Danio rerio bzw2 eIF5-mimic protein 1 [Q1LUC1]

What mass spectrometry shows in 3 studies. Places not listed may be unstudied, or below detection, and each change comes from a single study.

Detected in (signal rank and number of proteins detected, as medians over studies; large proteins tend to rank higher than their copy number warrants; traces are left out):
ventricle	no. 1800 of 5000 (1 study)
atrium	no. 2000 of 5300 (1 study)
larval trunk	no. 2800 of 5700 (1 study)
larva	no. 3100 of 6000 (1 study)